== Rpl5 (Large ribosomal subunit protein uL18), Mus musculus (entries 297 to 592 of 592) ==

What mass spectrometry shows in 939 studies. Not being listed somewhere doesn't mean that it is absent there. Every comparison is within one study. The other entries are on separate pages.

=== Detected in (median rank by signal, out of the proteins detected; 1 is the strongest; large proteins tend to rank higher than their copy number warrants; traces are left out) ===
  hippocampus [rank 770 of 4100 (44 studies, middle half 640 to 980)]
  visceral adipose tissue [rank 960 of 6300 (2 studies, 500 to 1400)]
  oocytes [rank 550 of 2000 (7 studies, 250 to 1200)]
  brain [rank 860 of 5000 (45 studies, middle half 560 to 1000)]
  hematopoietic stem cells [rank 480 of 1500 (3 studies, 90 to 570)]
  skeletal muscle fibers [rank 500 of 1700 (2 studies, 380 to 630)]
  colon tuft cells [rank 360 of 830 (1 study)]
  quadriceps muscle [rank 700 of 3100 (3 studies, 420 to 750)]
  Renca cells [rank 380 of 920 (1 study)]
  spinal cord [rank 740 of 3300 (5 studies, 420 to 1400)]
  thalamus [rank 1200 of 8800 (1 study)]
  cochlea [rank 500 of 1500 (1 study)]
  Hoxb8-derived neutrophils [rank 820 of 3900 (1 study)]
  dendritic cells [rank 310 of 560 (1 study)]
  midbrain [rank 940 of 5100 (1 study)]
  striatum [rank 950 of 4900 (10 studies, middle half 640 to 1100)]
  dentate gyrus [rank 880 of 3800 (2 studies, 380 to 1400)]
  intestinal crypt (Paneth cell-enriched) [rank 450 of 1000 (1 study)]
  MII oocytes [rank 1000 of 5200 (3 studies, 940 to 1900)]
  kidney cortex [rank 600 of 1700 (2 studies, 320 to 870)]
  subcutaneous adipose tissue [rank 1100 of 6200 (2 studies, 550 to 1700)]
  bone marrow stromal cells [rank 410 of 800 (1 study)]
  8-cell embryo [rank 710 of 2400 (3 studies, 410 to 820)]
  suprachiasmatic nucleus [rank 570 of 1500 (1 study)]
  aorta [rank 890 of 3600 (5 studies, 520 to 1600)]
  ventral tegmental area [rank 850 of 3200 (1 study)]
  middle cerebral artery [rank 500 of 1100 (1 study)]
  mixed forebrain culture [rank 890 of 3300 (1 study)]
  kidney tubules [rank 1200 of 6100 (2 studies)]
  aortic arch [rank 700 of 1900 (2 studies, 590 to 820)]
  metaphase II oocytes [rank 660 of 1600 (1 study)]
  urine [rank 740 of 2000 (1 study)]
  heart infarct border zone [rank 890 of 2900 (1 study)]
  bronchoalveolar lavage fluid [rank 730 of 1900 (2 studies, 660 to 790)]
  germinal vesicle oocytes [rank 1000 of 3800 (2 studies, 570 to 1500)]
  hypothalamus [rank 1200 of 5000 (8 studies, middle half 920 to 1300)]
  inhibitory forebrain neurons [rank 1100 of 3800 (1 study)]
  cone photoreceptors [rank 610 of 1100 (1 study)]
  corpus callosum [rank 1300 of 5100 (2 studies, 1100 to 1500)]
  triceps brachii muscle [rank 820 of 2000 (1 study)]
  dorsal root ganglion macrophages [rank 790 of 1900 (1 study)]
  hippocampal slice culture [rank 800 of 1800 (1 study)]
  1-cell embryo [rank 860 of 2000 (2 studies, 750 to 970)]
  blood plasma [rank 950 of 2400 (1 study)]
  cerebrospinal fluid [rank 1100 of 2800 (1 study)]
  renal proximal tubule cells [rank 910 of 2000 (1 study)]
  synovial fluid [rank 910 of 2000 (1 study)]
  small mesenteric artery [rank 680 of 1100 (1 study)]
  late 1-cell embryo [rank 1500 of 5200 (2 studies, 1100 to 2000)]
  lacrimal gland [rank 830 of 1500 (1 study)]
  intestinal villus [rank 700 of 1000 (1 study)]
  cerebral microvessels [rank 1100 of 2300 (1 study)]
  medial prefrontal cortex [rank 1200 of 2400 (1 study)]
  full-grown oocytes [rank 1400 of 3200 (2 studies, 730 to 2000)]
  late 2-cell embryo [rank 1700 of 5200 (2 studies, 1300 to 2200)]
  astrocytes [rank 2000 of 6800 (2 studies, 2000 to 2100)]
  4-cell embryo [rank 1200 of 2000 (3 studies, 750 to 1300)]
  2-cell embryo [rank 1200 of 1800 (2 studies, 940 to 1500)]
  nucleus accumbens [rank 1800 of 3600 (2 studies, 620 to 3100)]
  rectus femoris muscle [rank 1700 of 2700 (1 study)]
  mini-oocytes [rank 2700 of 6000 (1 study)]

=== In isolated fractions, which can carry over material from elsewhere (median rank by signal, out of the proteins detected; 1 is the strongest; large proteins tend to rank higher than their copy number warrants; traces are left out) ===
  embryonic stem cells, ribosome pellet [rank 6 of 730 (1 study)]
  embryonic tissues, ribosomes [rank 6 of 570 (1 study)]
  embryonic stem cells, ribosome-associated proteins [rank 10 of 730 (1 study)]
  forebrain, ribosome-enriched fraction [rank 8 of 400 (1 study)]
  iKras PDAC cells, RNA-bound proteins (OOPS interface) [rank 20 of 2200 (1 study)]
  testis, 80S ribosomes [rank 19 of 1400 (1 study)]
  neocortex, 80S ribosomes [rank 25 of 2200 (1 study)]
  neocortex, polysomes [rank 24 of 2000 (1 study)]
  GT1-7 cells, mitochondria [rank 36 of 3400 (1 study)]
  macrophages, ribosomes [rank 27 of 1400 (1 study)]
  embryonic fibroblasts, chromatin gradient fraction 5 [rank 22 of 570 (1 study)]
  MC3T3-E1 cells, matrix vesicles [rank 50 of 1600 (1 study)]
  RAW264.7 osteoclast-like cells, extracellular vesicles [rank 31 of 610 (1 study)]
  C2C12 myotubes, culture medium [rank 45 of 1200 (1 study)]
  brain microvessels, microvascular fragments [rank 120 of 9100 (1 study)]
  embryonic stem cells, mitotic chromosomes [rank 73 of 3100 (1 study)]
  cortical neuron soma, soma [rank 110 of 5800 (1 study)]
  C2C12 cells, cytoplasm [rank 120 of 6900 (1 study)]
  stem cells, chromatin [rank 100 of 4300 (1 study)]
  J774 macrophages, light membranes [rank 90 of 3100 (1 study)]
  MIN6 cells, extracellular vesicles [rank 53 of 1100 (1 study)]
  embryonic fibroblasts, chromatin gradient fraction 4 [rank 77 of 1900 (1 study)]
  frontal cortex, synaptosomes [rank 100 of 3000 (1 study)]
  Engelbreth-Holm-Swarm sarcoma, extracellular matrix [rank 75 of 1600 (1 study)]
  GT1-7 cells, light organelle pellet [rank 110 of 3500 (1 study)]
  liver, post-nuclear supernatant [rank 120 of 3800 (1 study)]
  brain, pericentric heterochromatin [rank 110 of 2800 (1 study)]
  hepatic stellate cells, cytosol [rank 120 of 3100 (1 study)]
  B16-F10 cells, protein aggregates [rank 80 of 1400 (1 study)]
  embryonic stem cells, cytosol [rank 130 of 3300 (1 study)]
  bone marrow, cytoplasm [rank 200 of 7300 (1 study)]
  pancreas, soluble fraction [rank 150 of 4000 (1 study)]
  brain, RNA-bound proteins (XRNAX) [rank 62 of 670 (1 study)]
  cancer-associated fibroblasts, culture medium [rank 150 of 3400 (1 study)]
  liver, nuclear extract [rank 220 of 6500 (1 study)]
  leptotene/zygotene spermatocytes, chromatin [rank 110 of 1700 (1 study)]
  liver, nucleus [rank 150 of 2800 (1 study)]
  SCLC cells, extracellular vesicles [rank 140 of 2300 (1 study)]
  4T1 cells, small extracellular vesicles [rank 170 of 3300 (2 studies, 110 to 230)]
  lens, membranes [rank 55 of 330 (1 study)]
  brain endothelial cells, culture medium [rank 140 of 2000 (1 study)]
  4T1 cells, extracellular vesicles [rank 100 of 1100 (1 study)]
  primary myoblasts, cytoplasm [rank 200 of 3800 (1 study)]
  brain, nucleus [rank 180 of 3100 (1 study)]
  liver, pericentric heterochromatin [rank 150 of 2100 (1 study)]
  mesothelial cells, cytosol [rank 220 of 4200 (1 study)]
  Neuro-2a cells, soluble fraction [rank 130 of 1300 (1 study)]
  bone marrow-derived dendritic cells, phagosomes [rank 170 of 2300 (1 study)]
  liver, membranes [rank 220 of 3500 (1 study)]
  primary hepatocytes, culture medium [rank 200 of 2900 (1 study)]
  embryonic fibroblasts, membranes [rank 230 of 3700 (1 study)]
  brain, ribosomes [rank 69 of 340 (1 study)]
  thymus, ribosomes [rank 58 of 230 (1 study)]
  liver, ribosomes [rank 64 of 280 (1 study)]
  embryonic stem cells, nucleus [rank 270 of 4200 (3 studies, 69 to 300)]
  MH-S cells, extracellular vesicles [rank 270 of 4300 (1 study)]
  liver, cytoplasm [rank 340 of 6600 (1 study)]
  embryonic fibroblasts, chromatin gradient fraction 3 [rank 130 of 990 (1 study)]
  cytotoxic T cells, culture medium [rank 140 of 1000 (1 study)]
  primary hepatocytes, insoluble fraction [rank 200 of 2200 (1 study)]
  hepatocytes, culture medium [rank 160 of 1400 (1 study)]
  inferior colliculus, synaptosome-enriched P2 fraction [rank 300 of 4700 (1 study)]
  embryonic fibroblasts, chromatin gradient fraction 2 [rank 190 of 1900 (1 study)]
  epiblast stem cells, chromatin [rank 280 of 4000 (1 study)]
  heart left ventricle, soluble fraction [rank 280 of 3800 (1 study)]
  hepatic stellate cells, membranes [rank 280 of 3900 (1 study)]
  retina, membranes [rank 300 of 4200 (1 study)]
  liver, extracellular vesicles [rank 170 of 1400 (1 study)]
  bone marrow, membranes [rank 430 of 8500 (1 study)]
  pluripotent stem cells, chromatin [rank 350 of 5600 (1 study)]
  spinal cord, insoluble fraction [rank 290 of 3800 (1 study)]
  cytotoxic T cells, extracellular vesicles [rank 190 of 1500 (1 study)]
  cerebral cortex, cytosol [rank 430 of 8200 (1 study)]
  bone marrow neutrophils, neutrophil extracellular traps [rank 330 of 4600 (1 study)]
  kidney, ribosomes [rank 85 of 310 (1 study)]
  mesothelial cells, membranes [rank 380 of 6000 (1 study)]
  small intestinal epithelial cells, cytosol [rank 350 of 4900 (1 study)]
  iKras PDAC cells, OOPS organic phase [rank 250 of 2600 (1 study)]
  embryonic stem cells, chromatin [rank 290 of 3400 (6 studies, 140 to 410)]
  lung, nuclear extract [rank 430 of 7400 (1 study)]
  9091 pancreatic cancer cells, culture medium [rank 260 of 2700 (1 study)]
  liver, mitochondria [rank 230 of 2100 (4 studies, 220 to 410)]
  TKE2 cells, extracellular vesicles [rank 180 of 1200 (1 study)]
  gonadal white adipocytes, culture medium [rank 420 of 6900 (1 study)]
  kidney, extracted fraction [rank 250 of 2300 (1 study)]
  Tm1 cells, culture medium [rank 160 of 940 (1 study)]
  E0771 LM2 cells, plasma membrane [rank 300 of 3300 (1 study)]
  adipocytes, extracellular vesicles [rank 220 of 1800 (1 study)]
  kidney, nuclear extract [rank 470 of 7200 (1 study)]
  brown adipocytes, mitochondria [rank 320 of 3200 (1 study)]
  Melan-a cells, culture medium [rank 160 of 850 (1 study)]
  bone marrow-derived macrophages, culture medium [rank 200 of 1200 (1 study)]
  pachytene/diplotene/diakinesis spermatocytes, chromatin [rank 260 of 2000 (1 study)]
  heart, decellularized extracellular matrix [rank 300 of 2600 (1 study)]
  brain, extracellular vesicles [rank 360 of 3700 (1 study)]
  RAW264.7 cells, exosomes [rank 170 of 790 (1 study)]
  bone marrow neutrophils, neutrophil extracellular traps (Mus musculus with SFTS virus) [rank 390 of 4200 (1 study)]
  brain endothelial cells, extracellular vesicles [rank 430 of 4900 (1 study)]
  C2C12 cells, nucleus [rank 470 of 5800 (1 study)]
  intestine, integral membranes [rank 270 of 1900 (1 study)]
  cortical neurons, membranes [rank 270 of 1900 (1 study)]
  induced regulatory T cells, cell surface [rank 300 of 2400 (1 study)]
  brown adipose tissue, mitochondria [rank 420 of 4300 (1 study)]
  embryonic fibroblasts, cytoplasm [rank 290 of 2000 (1 study)]
  bone marrow c-Kit+ cells, culture medium [rank 210 of 1000 (1 study)]
  splenic dendritic cells, intracellular compartment [rank 250 of 1500 (1 study)]
  heart, mitochondria [rank 260 of 1500 (2 studies, 240 to 270)]
  hippocampus, cytosol [rank 580 of 7800 (1 study)]
  RAW264.7 cells, extracellular vesicles [rank 200 of 930 (1 study)]
  intestinal organoids, mitochondria [rank 350 of 2700 (1 study)]
  small intestinal epithelial cells, membranes [rank 550 of 6400 (1 study)]
  early differentiated embryonic stem cells, chromatin [rank 460 of 4200 (1 study)]
  splenic dendritic cells, plasma membrane [rank 270 of 1400 (1 study)]
  T-cell blasts, T-cell immunological synaptosomes [rank 420 of 3300 (1 study)]
  hippocampus, synaptosomes [rank 520 of 4800 (3 studies, 510 to 800)]
  skeletal muscle, soluble fraction [rank 420 of 3100 (1 study)]
  K7M2 cells, extracellular vesicles [rank 200 of 700 (1 study)]
  lung, soluble fraction [rank 340 of 1900 (1 study)]
  skeletal muscle, insoluble fraction [rank 330 of 1800 (1 study)]
  retina photoreceptor segments, photoreceptor segments [rank 440 of 3000 (1 study)]
  dermal microvascular endothelial cells, extracellular vesicles [rank 460 of 3300 (1 study)]
  8661 pancreatic cancer cells, culture medium [rank 410 of 2600 (1 study)]
  heart, membranes [rank 560 of 4900 (1 study)]
  tail tendon, high salt/SDS extract [rank 280 of 1100 (1 study)]
  dental epithelium, cytoplasm [rank 230 of 790 (1 study)]
  cultured cancer cell lines, extracellular vesicles [rank 310 of 1400 (1 study)]
  cerebral cortex, synaptosomes [rank 680 of 6400 (2 studies, 450 to 900)]
  embryonic fibroblasts, cell surface [rank 270 of 970 (2 studies, 160 to 380)]
  forebrain excitatory neurons, nucleus [rank 400 of 2100 (1 study)]
  embryonic stem cells, nuclear extract [rank 490 of 3200 (2 studies, 480 to 510)]
  pancreas, extracellular matrix-enriched fraction [rank 300 of 1200 (1 study)]
  astrocytes, culture medium [rank 540 of 3400 (1 study)]
  tail tendon, soluble fraction [rank 480 of 2600 (1 study)]
  fibroblasts, culture medium [rank 410 of 1900 (2 studies, 260 to 570)]
  T-cell blasts, exosomes [rank 530 of 3100 (1 study)]
  lung, insoluble fraction [rank 420 of 2000 (1 study)]
  B16-F10 cells, extracellular vesicles [rank 360 of 1400 (2 studies, 270 to 450)]
  MC38 cells, culture medium [rank 410 of 1800 (1 study)]
  hippocampus, autophagic vesicles [rank 430 of 1800 (1 study)]
  retina outer nuclear layer, outer nuclear layer [rank 570 of 3200 (1 study)]
  placenta, extracellular vesicles [rank 350 of 1200 (1 study)]
  blood plasma, extracellular vesicles [rank 400 of 1500 (1 study)]
  hippocampus, soluble fraction [rank 390 of 1500 (1 study)]
  cerebellum, synaptic membranes [rank 600 of 3000 (1 study)]
  cortical cultures, culture medium [rank 580 of 2500 (1 study)]
  liver, extracellular matrix [rank 620 of 2800 (1 study)]
  cortical cultures, culture medium (Mus musculus with Human alphaherpesvirus 1) [rank 590 of 2600 (1 study)]
  dental epithelium, nucleus [rank 540 of 2000 (1 study)]
  spleen, integral membranes [rank 570 of 2200 (1 study)]
  hippocampus, synaptic membranes [rank 670 of 2900 (1 study)]
  cerebral cortex, synaptoneurosomes [rank 1200 of 8600 (1 study)]
  pancreatic cancer cells, culture medium [rank 720 of 2800 (1 study)]
  prefrontal cortex, synaptic membranes [rank 760 of 3100 (1 study)]
  RAW264.7 cells, phagosomes [rank 800 of 2800 (1 study)]
  brain, membranes [rank 1000 of 4000 (2 studies, 920 to 1100)]
  striatum, synaptosomes [rank 1500 of 7800 (1 study)]

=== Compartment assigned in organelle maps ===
  ribosome [kidney, liver, tibialis anterior muscle]

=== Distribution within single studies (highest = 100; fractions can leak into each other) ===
  blastocyst 100, morula 43, germinal vesicle oocytes 18, metaphase II oocytes 13, down to 2-cell embryo 5
  liver 100, kidney 43, brain 24
  thymus 100, spleen 84, lung 30, kidney 8
  blastocyst 100, morula 70, 8-cell embryo 34, MII oocytes 28, down to late 2-cell embryo 21
  liver 100, kidney 63, brain 43
  bone marrow 100, spleen 88, liver 59, large intestine 55, down to brain 24
  paw skin 100, dorsal root ganglion 93, dorsal spinal cord 29, sciatic nerve 21
  fractions of neural stem cells: cytosol 100, whole 53, nucleus 23
  retina 100, cone photoreceptors 40, rod photoreceptors 21
  fractions of 4T1 cells: 2800 g pellet 100, small extracellular vesicles 95, large extracellular vesicles 59, blebbisomes 19, down to motile vesicles 4

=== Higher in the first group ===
  mouse oocytes and preimplantation embryos | 8-cell embryo vs 4-cell embryo | 1.7-fold (n=3)
  aorta arch of adult male Ldlr-/- mice | high-fat diet vs normal chow diet | 1.5-fold (n=5)
  aorta segments of adult male Apoe-/- mice | angiotensin II infusion vs saline | 1.8-fold (n=48)
  aorta segments of adult male Ldlr-/- mice | angiotensin II infusion vs saline | 2.5-fold (n=48)
  primary B cells from mouse lymph nodes, activated in culture | LPS + IL-4 stimulation vs naive | 1.7-fold (n=3)
  primary B cells from mouse lymph nodes | activated vs naive | 1.9-fold (n=3)
  CD19+ B cells sorted from lymph nodes of adult C57BL/6 mice | LPS and IL-4 (24 h) vs naive | 2-fold (n=3)
  B cells purified from lymph nodes of adult C57BL/6 mice | anti-CD40 + IL-4 (40 h) vs naive | 1.8-fold (n=3)
  B cells purified from lymph nodes of adult C57BL/6 mice | anti-IgM (40 h) vs naive | 2.3-fold (n=3)
  B cells purified from lymph nodes of adult C57BL/6 mice | anti-IgM + anti-CD40 (40 h) vs naive | 2.4-fold (n=3)
  B cells purified from lymph nodes of adult C57BL/6 mice | anti-IgM + anti-CD40 + IL-4 (40 h) vs naive | 2.3-fold (n=3)
  B cells purified from lymph nodes of adult C57BL/6 mice | anti-IgM + IL-4 (40 h) vs naive | 2-fold (n=3)
  blastocysts from C57BL/6J female x PWK/PhJ male mice, cultured in vitro from 8-cell embryos vs full-grown oocytes of C57BL/6J female mice | blastocyst vs full-grown oocyte | 4.7-fold (n=2)
  naive CD4 T cells sorted from lymph nodes of mice | 24 h anti-CD3/CD28 activation vs resting, wild type | 1.9-fold (n=3)
  CD8+ T cells from wild-type mice | CD3/CD28 stimulation for 48 h vs not stimulated, Foxk1 knockout | 1.9-fold (n=4)
  cochleae of male BALB/c mice vs cochleae of adult male BALB/c mice | neonatal vs normal-hearing adult | 3.5-fold (n=3)
  corpus callosum of mice | lysolecithin lesion at 7 dpi vs no injection | 1.6-fold (n=4)
  corpus callosum of mice | lysolecithin lesion at 14 dpi vs no injection | 1.5-fold (n=5)
  ultrapure mitochondria isolated from hearts of 17-week-old mice | Ssbp1 knockout vs control | 1.6-fold (n=5)
  heart tissue of mice | heterozygous Chchd10 mutant knock-in vs wild type | 1.5-fold (n=4)
  lung tissue of mice | bleomycin vs saline, in Vcan heterozygous mice | 1.5-fold (n=3)
  lungs of adult female Balb/c mice | 4T1 tumor-bearing sham-irradiated vs non-tumor-bearing control | 3.1-fold (n=4)
  mouse oocytes and pre-implantation embryos, zona pellucida removed | morula vs 8-cell embryo | 4-fold (n=2)
  mouse oocytes and preimplantation embryos | morula vs 8-cell embryo | 1.8-fold (n=3)
  naive CD4+ T cells purified from spleens of mice | 24 h activation with anti-CD3/CD28 vs resting, young mice | 1.9-fold (n=3)
  mouse NIH/3T3 fibroblasts | cycloheximide vs control | 1.7-fold (n=4)
  right ventricle of mice | Pkp2 conditional knockout vs control | 1.4-fold (n=5)
  synaptic membrane fraction from striatum of mice | glutamatergic neuron-specific Fbxo7 knockout vs wild type | 1.7-fold (n=3)
  tears of adult female mice | corneal abrasion (18 h) vs basal, in Pax6+/+ mice | 1.7-fold (n=5)

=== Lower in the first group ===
  conditioned medium of lethally irradiated mouse 3T3-J2 fibroblast feeder cells | low-quality vs standard-quality feeder layer, medium at 16 h | 1.9-fold (n=3)
  secreted proteins in concentrated culture supernatant of mouse 9091 pancreatic cancer cells | trametinib plus nintedanib (3 days) vs untreated | 2.2-fold (n=3)
  secreted proteins in concentrated culture supernatant of mouse 9091 pancreatic cancer cells | trametinib plus nintedanib (7 days) vs untreated | 2.8-fold (n=3)
  adipocyte-derived extracellular vesicles from epididymal white adipose tissue of male C57BL/6J mice, isolated by ultracentrifugation | obese vs lean mice, ultracentrifugation-isolated AdEVs | 1.9-fold (n=4)
  brain of C57BL/6J mice | 4 weeks vs 1 week of age | 1.6-fold (n=9)
  brown adipose tissue of mice | 12 weeks high-fat diet vs chow diet, in wild type | 1.3-fold (n=4)
  decellularized extracellular matrix of colon from mice | DSS colitis day 10 vs healthy | 1.8-fold (n=5)
  chromatin purified by SPACE from 46C mouse embryonic stem cells | 2i + LIF medium vs serum + LIF medium | 1.7-fold (n=2)
  mouse HL-1 cardiomyocyte cells | hypoxia (10% O2) 48 h vs normoxia | 1.5-fold (n=3)
  neutrophils differentiated from mouse Hoxb8 cells for 4 days vs mouse Hoxb8 cell-derived progenitors, before differentiation | day 4 neutrophils vs day 0 progenitors, control cells | 3.4-fold (n=3)
  cytoplasmic fraction of livers from 3-month-old C57BL/6 mice | hepatocyte-specific Atg7 knockout vs control | 1.5-fold
  matrix vesicles isolated from extracellular matrix of MC3T3-E1 mouse osteoblast cultures | day 21 vs day 7 of osteogenic differentiation | 2.9-fold (n=3)
  neocortex lysate of CD-1 mice | E15.5 vs E14 | 1.5-fold (n=3)
  serum-free conditioned medium of mouse RAW264.7 macrophage cells | DMXAA (4 h) vs DMSO | 1.7-fold (n=3)
  tibialis anterior skeletal muscle of adult mice | p300/CBP double knockout (day 5) vs wild type | 1.4-fold (n=3)
  tear fluid of C57BL/6 mice | female vs male, in young mice | 1.5-fold (n=9)

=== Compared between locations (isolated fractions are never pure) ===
  Mus musculus 4T1 cells | big EVs vs small EVs | 3.3-fold lower (n=3)
  extracellular vesicles from mouse 4T1 breast cancer cells | MoVes vs small EVs | 22-fold lower (n=3)
  extracellular vesicles from mouse 4T1 breast cancer cells | MoVes vs large EVs | 18-fold lower (n=3)
  Mus musculus brain | MDVs vs parental mitochondria, PINK1 knockout | 3.1-fold higher (n=3)
  Mus musculus | brain capillary fraction vs whole brain lysate | 1.8-fold higher (n=4)
  Mus musculus | isolated brain endothelial cells vs full brain tissue | 1.6-fold higher (n=4)
  Mus musculus | dorsal spinal cord vs dorsal root ganglia | 3.1-fold lower (n=6)
  Mus musculus | kidney vs brain | 1.8-fold higher (n=2)
  Mus musculus | kidney vs brain | 1.4-fold higher (n=2)
  Mus musculus nuclear extract | kidney vs liver, ZT4 | 2.1-fold lower (n=3)
  Mus musculus nuclear extract | kidney vs liver, ZT7 | 2.6-fold lower (n=3)
  heart tissue of mice | left atrium vs left ventricle | 1.7-fold lower (n=3)
  Mus musculus | liver vs kidney | 1.3-fold higher (n=4)
  Mus musculus | liver vs brain | 4.2-fold higher (n=2)
  Mus musculus | liver vs brain | 2.3-fold higher (n=2)
  Mus musculus | lung vs kidney | 3.1-fold higher (n=3)
  Mus musculus nuclear extract | lung vs liver, ZT7 | 4.5-fold lower (n=3)
  mouse neural stem cells | nucleus vs whole cell input | 2.3-fold lower (n=4)
  mouse neural stem cells | nucleus vs cytosol | 4.5-fold lower (n=4)
  heart tissue of mice | right atrium vs right ventricle | 1.7-fold lower (n=3)
  Mus musculus T-cell blasts | TIS vs parental cell lysate | 1.7-fold lower (n=3)
  Mus musculus T-cell blasts | exosomes vs parental cell lysate | 1.6-fold lower (n=3)
  Mus musculus T-cell blasts | TIS vs parental cell lysate | 2.1-fold lower (n=3)